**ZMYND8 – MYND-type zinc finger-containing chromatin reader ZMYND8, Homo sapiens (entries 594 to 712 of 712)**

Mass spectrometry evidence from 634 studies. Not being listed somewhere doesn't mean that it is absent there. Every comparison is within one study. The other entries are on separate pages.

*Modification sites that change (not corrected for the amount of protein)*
- S33 phosphorylation (Q9ULU4): 10% serum (10 min) vs untreated — human HaCaT cells — 4x higher (n=4)
- S33 phosphorylation (Q9ULU4): 10% serum (10 min) vs untreated — human ML-1 cells — 2x higher (n=4)
- S406 phosphorylation (Q9ULU4): Salmonella infection (30 min) vs uninfected — human HCT116 cells — 1.6x higher (n=3)
- S406 phosphorylation (Q9ULU4): Salmonella infection for 2 h vs 30 min — human HCT116 cells — 1.5x lower (n=3)
- S406 phosphorylation (Q9ULU4): z-VAD-FMK added to carfilzomib vs carfilzomib alone — human MM.1S multiple myeloma cells — 2.1x higher (n=3)
- S406 phosphorylation (Q9ULU4): cisplatin for 24 h vs untreated, V5 control cells — human OVCAR5 ovarian cancer cells — 1.8x lower (n=4)
- S406 phosphorylation (Q9ULU4): cisplatin for 24 h vs untreated, V5-CT45 cells — human OVCAR5 ovarian cancer cells — 3.3x lower (n=4)
- S406 phosphorylation (Q9ULU4): DYRK1A(WT)-SFB overexpression vs parental — human RPE-1 retinal pigment epithelial cells — 2.5x lower (n=4)
- S406 phosphorylation (Q9ULU4): kinase-dead DYRK1A(K188R)-SFB vs wild-type DYRK1A-SFB overexpression — human RPE-1 retinal pigment epithelial cells — 2.4x higher (n=4)
- S406 phosphorylation (Q9ULU4): 4 days vs 0 min of differentiation — human pluripotent stem cells differentiating into cerebral organoids — 1.4x lower (n=4)
- S406 phosphorylation (Q9ULU4): 8 days vs 0 min of differentiation — human pluripotent stem cells differentiating into cerebral organoids — 1.9x lower (n=4)
- S406 phosphorylation (Q9ULU4): lipid-tethered Siglec-9 glycopolypeptide vs vehicle, both with LPS for 5 min — CMAS knockout THP-1 macrophages stimulated with LPS — 1.5x higher (n=3)
- S417 phosphorylation (Q9ULU4): vvDD-IL2 vaccinia virus infection vs mock — human PANC-1 pancreatic carcinoma cells — 1.9x higher (n=4)
- S425 phosphorylation (Q9ULU4): SARS-CoV-2 infection (24 h) vs mock — human A549-ACE2 cells — 3.2x higher (n=3)
- S425 phosphorylation (Q9ULU4): 30 min anti-IgM stimulation vs unstimulated, both with DMSO solvent — human BL-2 Burkitt lymphoma cells — 1.8x higher (n=2)
- S425 phosphorylation (Q9ULU4): 10% serum (10 min) vs untreated — human BT-474 cells — 2.9x higher (n=4)
- S425 phosphorylation (Q9ULU4): 10% serum (10 min) vs untreated — human cardiac myocytes (HCM) in culture — 1.8x higher (n=4)
- S425 phosphorylation (Q9ULU4): 10% serum (10 min) vs untreated — human DLD-1 cells — 4.1x higher (n=4)
- S425 phosphorylation (Q9ULU4): 10% serum (10 min) vs untreated — human HaCaT cells — 6.7x higher (n=4)
- S425 phosphorylation (Q9ULU4): 10% serum (10 min) vs untreated — human HepG2 cells — 1.7x higher (n=4)
- S425 phosphorylation (Q9ULU4): monkeypox virus infection (24 h) vs mock — human foreskin fibroblast HFF-1 cells — 4x higher (n=5)
- S425 phosphorylation (Q9ULU4): 10% serum (10 min) vs untreated — human MIA PaCa-2 cells — 1.8x higher (n=4)
- S425 phosphorylation (Q9ULU4): 10% serum (10 min) vs untreated — human ML-1 cells — 2.3x higher (n=4)
- S425 phosphorylation (Q9ULU4): vvDD-IL2 vaccinia virus infection vs mock — human PANC-1 pancreatic carcinoma cells — 1.9x higher (n=4)
- S425 phosphorylation (Q9ULU4): USP7 inhibitor (2 h) vs untreated — human retinal pigment epithelial cells — 1.4x higher (n=3)
- S425 phosphorylation (Q9ULU4): USP7 inhibitor (4 h) vs untreated — human retinal pigment epithelial cells — 1.4x higher (n=2)
- S425 phosphorylation (Q9ULU4): differentiated adipocytes (solvent) vs preadipocytes — differentiated human SGBS adipocytes at day 12 vs human SGBS preadipocytes — 1.6x lower (n=4)
- S425 phosphorylation (Q9ULU4): 8 days vs 0 min of differentiation — human pluripotent stem cells differentiating into cerebral organoids — 1.6x lower (n=4)
- S425 phosphorylation (Q9ULU4): LB-100 (4 µM, 12 h) vs untreated — human SW-480 colorectal adenocarcinoma cells — 1.8x higher (n=4)
- S425 phosphorylation (Q9ULU4): trametinib (1 µM, 2 h) vs DMSO — human WM239a melanoma cells stably expressing BRAF V600E — 3.9x lower (n=4)
- S432 phosphorylation (Q9ULU4): 10% serum (10 min) vs untreated — human HaCaT cells — 1.8x higher (n=4)
- S432 phosphorylation (Q9ULU4): cisplatin for 24 h vs untreated, V5 control cells — human OVCAR5 ovarian cancer cells — 3.4x higher (n=4)
- S432 phosphorylation (Q9ULU4): cisplatin for 24 h vs untreated, V5-CT45 cells — human OVCAR5 ovarian cancer cells — 19x higher (n=4)
- S432 phosphorylation (Q9ULU4): LB-100 (4 µM, 12 h) vs untreated — human SW-480 colorectal adenocarcinoma cells — 1.9x lower (n=4)
- S444 phosphorylation (Q9ULU4): 10% serum (10 min) vs untreated — human DLD-1 cells — 3.8x lower (n=4)
- S444 phosphorylation (Q9ULU4): cisplatin for 24 h vs untreated, V5 control cells — human OVCAR5 ovarian cancer cells — 3.6x higher (n=4)
- S444 phosphorylation (Q9ULU4): okadaic acid vs untreated — human retinal pigment epithelial cells — 1.6x lower (n=3)
- S444 phosphorylation (Q9ULU4): 4 days vs 0 min of differentiation — human pluripotent stem cells differentiating into cerebral organoids — 1.4x lower (n=4)
- S444 phosphorylation (Q9ULU4): 8 days vs 0 min of differentiation — human pluripotent stem cells differentiating into cerebral organoids — 1.4x lower (n=4)
- S444 phosphorylation (Q9ULU4): LB-100 (4 µM, 12 h) vs untreated — human SW-480 colorectal adenocarcinoma cells — 1.8x lower (n=4)
- S460 phosphorylation (Q9ULU4): SARS-CoV-2 infection (24 h) vs mock — human A549-ACE2 cells — 2.6x lower (n=3)
- S460 phosphorylation (Q9ULU4): 10% serum (10 min) vs untreated — human BT-474 cells — 6.8x higher (n=4)
- S465 phosphorylation (Q9ULU4): cisplatin for 24 h vs untreated, V5-CT45 cells — human OVCAR5 ovarian cancer cells — 2.3x higher (n=4)
- S475 phosphorylation (Q9ULU4): 30 min anti-IgM stimulation vs unstimulated, both with DMSO solvent — human BL-2 Burkitt lymphoma cells — 1.5x lower (n=2)
- S475 phosphorylation (Q9ULU4): USP7 inhibitor (2 h) vs untreated — human retinal pigment epithelial cells — 2.3x lower (n=3)
- S475 phosphorylation (Q9ULU4): USP7 inhibitor (4 h) vs untreated — human retinal pigment epithelial cells — 3.1x lower (n=2)
- S475 phosphorylation (Q9ULU4): okadaic acid vs untreated — human retinal pigment epithelial cells — 1.5x lower (n=3)
- S475 phosphorylation (Q9ULU4): DYRK1B-SFB overexpression (doxycycline, 36 h) vs DYRK1B control line — human RPE1 epithelial cells — 1.6x lower (n=2)
- S475 phosphorylation (Q9ULU4): DYRK1A(WT)-SFB overexpression vs parental — human RPE-1 retinal pigment epithelial cells — 1.9x lower (n=4)
- S475 phosphorylation (Q9ULU4): kinase-dead DYRK1A(K188R)-SFB vs wild-type DYRK1A-SFB overexpression — human RPE-1 retinal pigment epithelial cells — 1.6x higher (n=4)
- S475 phosphorylation (Q9ULU4): MRTX1257 (24 h) vs DMSO — human SW837 colorectal cancer cells — 1.5x higher (n=4)
- S475 phosphorylation (Q9ULU4): MRTX1257 (72 h) vs DMSO — human SW837 colorectal cancer cells — 1.5x higher (n=4)
- S478 phosphorylation (Q9ULU4): cisplatin for 24 h vs untreated, V5-CT45 cells — human OVCAR5 ovarian cancer cells — 13x higher (n=4)
- S478 phosphorylation (Q9ULU4): copanlisib plus subasumstat (24 h) vs vehicle control (24 h) — human pancreatic ductal adenocarcinoma cells — 1.6x higher (n=3)
- S478 phosphorylation (Q9ULU4): MRTX1257 (72 h) vs DMSO — human SW837 colorectal cancer cells — 2x higher (n=4)
- S486 phosphorylation (Q9ULU4): SARS-CoV-2 infection (24 h) vs mock — human A549-ACE2 cells — 2.1x lower (n=3)
- S486 phosphorylation (Q9ULU4): monkeypox virus infection (24 h) vs mock — human foreskin fibroblast HFF-1 cells — 2x lower (n=5)
- S486 phosphorylation (Q9ULU4): cisplatin for 24 h vs untreated, V5-CT45 cells — human OVCAR5 ovarian cancer cells — 1.9x higher (n=4)
- S486 phosphorylation (Q9ULU4): MRTX1257 (72 h) vs DMSO — human SW837 colorectal cancer cells — 3.1x higher (n=4)
- S486 phosphorylation (Q9ULU4): 10 µM ALGERNON (72 h) vs untreated — human U251 glioblastoma cells — 1.7x lower (n=4)
- S488 phosphorylation (Q9ULU4): mavacamten vs DMSO control — human cardiac organoids derived from pluripotent stem cells in culture — quantified only in Mavacamten (n=4)
- S490 phosphorylation (Q9ULU4): 30 min anti-IgM stimulation vs unstimulated, both with DMSO solvent — human BL-2 Burkitt lymphoma cells — 1.3x lower (n=2)
- S490 phosphorylation (Q9ULU4): calcium ionophore-derived EVs (30 min) vs PBS — human HMEC-1 microvascular endothelial cells — 1.7x lower (n=3)
- S490 phosphorylation (Q9ULU4): activation for 15 min vs unstimulated — human Jurkat T cells — 2.3x lower (n=3)
- S490 phosphorylation (Q9ULU4): activation for 6 h vs unstimulated — human Jurkat T cells — 2x lower (n=3)
- S495 phosphorylation (Q9ULU4): LB-100 (4 µM, 12 h) vs untreated — human SW-480 colorectal adenocarcinoma cells — 1.6x higher (n=4)
- S514 phosphorylation (Q9ULU4): 10% serum (10 min) vs untreated — human cardiac myocytes (HCM) in culture — 19x lower (n=4)
- S514 phosphorylation (Q9ULU4): 10% serum (10 min) vs untreated — human DLD-1 cells — 88x lower (n=4)
- S514 phosphorylation (Q9ULU4): 8 days vs 0 min of differentiation — human pluripotent stem cells differentiating into cerebral organoids — 1.4x lower (n=4)
- S523 phosphorylation (Q9ULU4): 10% serum (10 min) vs untreated — human HaCaT cells — 9.4x higher (n=4)
- S523 phosphorylation (Q9ULU4): 4 days vs 0 min of differentiation — human pluripotent stem cells differentiating into cerebral organoids — 1.9x lower (n=4)
- S523 phosphorylation (Q9ULU4): 8 days vs 0 min of differentiation — human pluripotent stem cells differentiating into cerebral organoids — 2.2x lower (n=4)
- S547 phosphorylation (Q9ULU4): 10% serum (10 min) vs untreated — human cardiac myocytes (HCM) in culture — 2.2x higher (n=4)
- S547 phosphorylation (Q9ULU4): orthochromatic stage vs polychromatophilic stage — FACS-sorted erythroid cells from in vitro differentiation of human CD34+ hematopoietic stem and progenitor cells — 2.4x lower (n=4)
- S547 phosphorylation (Q9ULU4): MRTX1257 (24 h) vs DMSO — human NCI-H358 lung cancer cells — 1.8x lower (n=4)
- S547 phosphorylation (Q9ULU4): activation for 15 min vs unstimulated — human Jurkat T cells — 1.8x higher (n=3)
- S547 phosphorylation (Q9ULU4): MRTX1257 (24 h) vs DMSO — human MIA PaCa-2 pancreatic cancer cells — 1.5x lower (n=4)
- S547 phosphorylation (Q9ULU4): vvDD-IL2 vaccinia virus infection vs mock — human PANC-1 pancreatic carcinoma cells — 1.3x lower (n=4)
- S547 phosphorylation (Q9ULU4): SCF (8 min) vs untreated — human skin-derived mast cells cultured from skin — 2.8x higher (n=3)
- S547 phosphorylation (Q9ULU4): SCF (30 min) vs untreated — human skin-derived mast cells cultured from skin — 4.6x higher (n=3)
- S547 phosphorylation (Q9ULU4): SCF (8 min) vs untreated — human skin-derived mast cells cultured from foreskin tissue — 2.8x higher (n=3)
- S547 phosphorylation (Q9ULU4): SCF (30 min) vs untreated — human skin-derived mast cells cultured from foreskin tissue — 4.6x higher (n=3)
- S547 phosphorylation (Q9ULU4): 4 days vs 0 min of differentiation — human pluripotent stem cells differentiating into cerebral organoids — 1.5x lower (n=4)
- S547 phosphorylation (Q9ULU4): 8 days vs 0 min of differentiation — human pluripotent stem cells differentiating into cerebral organoids — 1.8x lower (n=4)
- S547 phosphorylation (Q9ULU4): LB-100 (4 µM, 12 h) vs untreated — human SW-480 colorectal adenocarcinoma cells — 1.9x lower (n=4)
- S610 phosphorylation (Q9ULU4): 8 days vs 0 min of differentiation — human pluripotent stem cells differentiating into cerebral organoids — 2x lower (n=4)
- S652 phosphorylation (Q9ULU4): okadaic acid vs untreated — human retinal pigment epithelial cells — 1.4x lower (n=3)
- S652 phosphorylation (Q9ULU4): MRTX1257 (24 h) vs DMSO — human SW837 colorectal cancer cells — 1.6x higher (n=4)
- S652 phosphorylation (Q9ULU4): MRTX1257 (72 h) vs DMSO — human SW837 colorectal cancer cells — 1.7x higher (n=4)
- S655 phosphorylation (Q9ULU4): LB-100 (4 µM, 12 h) vs untreated — human SW-480 colorectal adenocarcinoma cells — 1.5x lower (n=4)
- S668 phosphorylation (Q9ULU4): CT45 siRNA vs control siRNA, untreated — human 59M ovarian cancer cells — 1.8x lower (n=4)
- S668 phosphorylation (Q9ULU4): okadaic acid vs untreated — human retinal pigment epithelial cells — 1.5x lower (n=3)
- S668 phosphorylation (Q9ULU4): differentiated adipocytes (solvent) vs preadipocytes — differentiated human SGBS adipocytes at day 12 vs human SGBS preadipocytes — 2.9x lower (n=4)
- S668 phosphorylation (Q9ULU4): MRTX1257 (72 h) vs DMSO — human SW837 colorectal cancer cells — 1.4x higher (n=4)
- S682 phosphorylation (Q9ULU4): vvDD-IL2 vaccinia virus infection vs mock — human PANC-1 pancreatic carcinoma cells — 1.7x lower (n=4)
- S682 phosphorylation (Q9ULU4): 4 days vs 0 min of differentiation — human pluripotent stem cells differentiating into cerebral organoids — 1.4x lower (n=4)
- S682 phosphorylation (Q9ULU4): 8 days vs 0 min of differentiation — human pluripotent stem cells differentiating into cerebral organoids — 1.7x lower (n=4)
- S707 phosphorylation (Q9ULU4): cisplatin for 24 h vs untreated, V5-CT45 cells — human OVCAR5 ovarian cancer cells — 2.3x higher (n=4)
- S707 and/or S709 phosphorylation (Q9ULU4): CT45 siRNA vs control siRNA, carboplatin — human 59M ovarian cancer cells — 3.8x lower (n=4)
- S737 phosphorylation (Q9ULU4): okadaic acid vs untreated — human retinal pigment epithelial cells — 1.5x lower (n=3)
- S737 phosphorylation (Q9ULU4): LB-100 (4 µM, 12 h) vs untreated — human SW-480 colorectal adenocarcinoma cells — 1.8x lower (n=4)
- S754 phosphorylation (Q9ULU4): additional 10% serum (10 min) vs untreated — human SU-DHL-4 cells — 250x higher (n=4)
- S756 phosphorylation (Q9ULU4): monkeypox virus infection (24 h) vs mock — human foreskin fibroblast HFF-1 cells — 1.8x lower (n=5)
- S756 phosphorylation (Q9ULU4): okadaic acid vs untreated — human retinal pigment epithelial cells — 1.3x lower (n=3)
- S756 phosphorylation (Q9ULU4): LB-100 (4 µM, 12 h) vs untreated — human SW-480 colorectal adenocarcinoma cells — 1.6x lower (n=4)
- T404 phosphorylation (Q9ULU4): 8 days vs 0 min of differentiation — human pluripotent stem cells differentiating into cerebral organoids — 1.6x lower (n=4)
- T481 phosphorylation (Q9ULU4): MRTX1257 (24 h) vs DMSO — human SW837 colorectal cancer cells — 1.3x higher (n=4)
- T541 phosphorylation (Q9ULU4): 10% serum (10 min) vs untreated — human cardiac myocytes (HCM) in culture — 20x higher (n=4)
- T541 phosphorylation (Q9ULU4): 10% serum (10 min) vs untreated — human DLD-1 cells — 2.3x higher (n=4)
- T541 phosphorylation (Q9ULU4): 10% serum (10 min) vs untreated — human ML-1 cells — 2x higher (n=4)
- T541 phosphorylation (Q9ULU4): cisplatin for 24 h vs untreated, V5 control cells — human OVCAR5 ovarian cancer cells — 2.3x higher (n=4)
- T541 phosphorylation (Q9ULU4): cisplatin for 24 h vs untreated, V5-CT45 cells — human OVCAR5 ovarian cancer cells — 2.5x higher (n=4)
- T541 phosphorylation (Q9ULU4): 4 days vs 0 min of differentiation — human pluripotent stem cells differentiating into cerebral organoids — 1.3x lower (n=4)
- T541 phosphorylation (Q9ULU4): 8 days vs 0 min of differentiation — human pluripotent stem cells differentiating into cerebral organoids — 1.4x lower (n=4)
- T746 phosphorylation (Q9ULU4): 10% serum (10 min) vs untreated — human HaCaT cells — 220x lower (n=4)
- T746 phosphorylation (Q9ULU4): monkeypox virus infection (24 h) vs mock — human foreskin fibroblast HFF-1 cells — 1.8x lower (n=5)
- T746 phosphorylation (Q9ULU4): 8 days vs 0 min of differentiation — human pluripotent stem cells differentiating into cerebral organoids — 1.4x lower (n=4)
- T760 phosphorylation (Q9ULU4): 10% serum (10 min) vs untreated — human cardiac myocytes (HCM) in culture — 10x higher (n=4)
- T760 phosphorylation (Q9ULU4): 10% serum (10 min) vs untreated — human ML-1 cells — 6.2x higher (n=4)